Homo sapiens F13B, Coagulation factor XIII B chain [P05160]

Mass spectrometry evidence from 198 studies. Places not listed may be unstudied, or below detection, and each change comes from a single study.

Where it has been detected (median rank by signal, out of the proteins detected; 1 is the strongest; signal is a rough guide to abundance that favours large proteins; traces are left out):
  pleura [no. 240 of 5500 (1 study)]
  mural thrombus [no. 220 of 1700 (1 study)]
  infrarenal aorta [no. 270 of 2300 (1 study)]
  surgical drain fluid [no. 240 of 1700 (1 study)]
  lymph node perfusate [no. 280 of 1500 (1 study)]
  wound fluid [no. 200 of 750 (1 study)]
  platelet-rich fibrin [no. 100 of 180 (1 study)]
  blood serum [no. 160 of 360 (25 studies, middle half 150 to 200)]
  dermal interstitial fluid [no. 190 of 480 (1 study)]
  blood plasma [no. 160 of 360 (59 studies, middle half 140 to 180)]
  drain fluid [no. 340 of 1500 (1 study)]
  follicular fluid [no. 300 of 980 (1 study)]
  exhaled breath condensate [no. 170 of 270 (1 study)]
  synovial fluid [no. 180 of 310 (1 study)]
  blood plasma (Homo sapiens with Severe acute respiratory syndrome coronavirus 2) [no. 180 of 290 (1 study)]
  carotid atherosclerotic plaque [no. 770 of 4400 (1 study)]
  bronchoalveolar lavage fluid (Homo sapiens with Severe acute respiratory syndrome coronavirus 2) [no. 320 of 720 (1 study)]
  aqueous humor [no. 470 of 1100 (3 studies, 470 to 1300)]
  amniotic fluid [no. 700 of 1700 (2 studies, 500 to 900)]
  nasal secretions [no. 630 of 1400 (1 study)]
  blood [no. 450 of 710 (1 study)]
  gingival crevicular fluid [no. 510 of 880 (1 study)]
  cerebrospinal fluid [no. 590 of 1200 (8 studies, middle half 470 to 700)]
  colon [no. 1300 of 4800 (3 studies, 590 to 4600)]
  sonicate fluid [no. 840 of 1900 (2 studies, 670 to 1000)]
  bronchoalveolar lavage fluid [no. 880 of 1800 (1 study)]
  aortic valve [no. 1300 of 3800 (1 study)]
  carotid artery [no. 1000 of 2200 (1 study)]
  thrombus [no. 950 of 1800 (2 studies, 530 to 1400)]
  outer annulus fibrosus [no. 900 of 1500 (1 study)]
  femoral artery [no. 1400 of 3600 (1 study)]
  lung [no. 2100 of 7100 (2 studies, 1300 to 2900)]
  tear fluid [no. 1500 of 3100 (2 studies, 1100 to 1800)]
  skull [no. 1600 of 3300 (1 study)]
  gingival crevicular fluid (Homo sapiens with microbial community) [no. 1400 of 2500 (1 study)]
  thoracic aorta [no. 2400 of 6800 (1 study)]
  urine [no. 1300 of 2000 (1 study)]
  breast [no. 2600 of 7300 (1 study)]
  uterine fluid [no. 1500 of 2400 (1 study)]
  ECRF24 cells [no. 1800 of 3300 (1 study)]
  skin [no. 2000 of 3400 (3 studies, 1300 to 2600)]
  blood platelets [no. 2400 of 4100 (1 study)]
  lung tumor [no. 2900 of 4700 (1 study)]
  liver [no. 3800 of 7500 (2 studies, 3300 to 4300)]
  pancreatic tumor [no. 4000 of 8200 (2 studies, 3900 to 4200)]
  head and neck squamous cell carcinoma tumor [no. 4300 of 9200 (1 study)]
  placenta barrier model [no. 3800 of 7000 (1 study)]
  synovial membrane [no. 3800 of 7000 (1 study)]
  kidney tubulointerstitium [no. 3800 of 6800 (1 study)]
  right atrium [no. 3500 of 5200 (1 study)]
  vertebra [no. 3800 of 5700 (1 study)]
  soleus muscle [no. 4000 of 5800 (1 study)]
  peripheral blood mononuclear cells [no. 4500 of 6600 (1 study)]
  ovarian tumor [no. 5600 of 8900 (1 study)]
  LP-1 cells [no. 5600 of 8100 (1 study)]

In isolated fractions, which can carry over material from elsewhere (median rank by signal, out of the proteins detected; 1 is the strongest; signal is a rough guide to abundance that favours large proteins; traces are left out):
  blood plasma, depleted of abundant proteins (Homo sapiens with Salmonella enterica) [no. 61 of 350 (1 study)]
  blood serum, depleted of abundant proteins [no. 85 of 570 (11 studies, middle half 74 to 120)]
  blood plasma, depleted of abundant proteins [no. 100 of 650 (24 studies, middle half 89 to 120)]
  synovial fluid, depleted of abundant proteins [no. 80 of 350 (1 study)]
  leukocyte- and platelet-rich fibrin, culture medium [no. 130 of 900 (1 study)]
  ascites, depleted of abundant proteins [no. 100 of 420 (1 study)]
  blood plasma, extracellular vesicles [no. 200 of 930 (3 studies, 38 to 250)]
  amniotic fluid, depleted of abundant proteins (Homo sapiens with Human cytomegalovirus) [no. 280 of 960 (1 study)]
  platelets, secretome [no. 420 of 1900 (1 study)]
  engineered vascular tissue, ECM-enriched extract (guanidine) [no. 1900 of 7800 (1 study)]

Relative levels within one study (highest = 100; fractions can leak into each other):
  fractions of blood plasma: depleted of abundant proteins 100, extracellular vesicles 54, whole 37

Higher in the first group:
  blood plasma of children; MIS-C fully recovered vs MIS-C acute stage: 2x (n=8)
  cerebrospinal fluid from human patients; subarachnoid hemorrhage vs control: 2.7x (n=4)
  colon mucosa from surgical resections of humans; inflamed Crohn's disease vs non-IBD control: 2.9x (n=8)
  left ventricular myocardium of adult women; non-peripartum cardiomyopathy vs healthy donors: 2.1x (n=4)
  full-thickness skin biopsies from leg wounds of healthy older adults; 2 days after wounding vs 1 day after wounding: 1.4x (n=14)
  full-thickness skin biopsies from leg wounds of healthy older adults; 7 days after wounding vs 1 day after wounding: 1.7x (n=14)
  urine of adult people; CKD stage 5 vs healthy controls: 43x (n=6)
  urine of adult people; CKD stage 5 vs CKD stage 1: 82x (n=9)
  urine of people in living kidney transplantation; recipients 4 weeks after transplantation vs donors before transplantation: 6.1x (n=23)
  tissue-engineered human veins; reconditioning with whole blood vs decellularized: 3.3x (n=15)

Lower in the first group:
  albumin-depleted amniotic fluid from pregnant women; about 31-33 weeks vs about 20 weeks of gestation: 1.5x (n=7)
  blood plasma of children; MIS-C acute stage vs febrile viral infection: 1.7x (n=16)
  large extracellular vesicles isolated from blood plasma of healthy adults; 7 days storage vs immediate processing, citrate tube: quantified only in Citrate 0 d (n=3)
  serum from human adults; ARDS vs healthy controls: 2.1x (n=5)
  surgically resected breast tissue from patients with triple-negative breast cancer; triple-negative breast tumor vs matched adjacent non-tumor tissue: 4.7x (n=9)
  microdissected parenchymal regions of pancreas from pancreatic ductal adenocarcinoma patients; neoplastic parenchyma vs histologically healthy acinar parenchyma: 8.4x (n=9)
  culture medium of differentiated human HepaRG cells; 10 µM tebufenpyrad (24 h) vs DMSO solvent control: 9.8x (n=3)
  culture medium of differentiated human HepaRG cells; 10 µM tebufenpyrad vs DMSO solvent control, 8 h: 2.8x (n=3)
  culture medium of differentiated human HepaRG cells; 10 µM tebufenpyrad vs DMSO solvent control, 24 h: 5.5x (n=3)
  lung tissue of non-small cell lung cancer patients; lung tumor vs normal tumor-adjacent tissue: 1.7x (n=25)

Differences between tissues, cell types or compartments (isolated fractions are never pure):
  Homo sapiens ascites; EV-rich SEC fraction vs bulk protein SEC fraction: 5.9x lower (n=12)
  Homo sapiens cerebrospinal fluid; extracellular vesicles vs input CSF: 6.3x lower (n=2, technical repeats)
  Homo sapiens; subacromial bursa vs supraspinatus tendon: 2.3x lower (n=7)
  Homo sapiens; whole adipose tissue vs stromal vascular fraction: quantified only in Adipose tissue (n=7)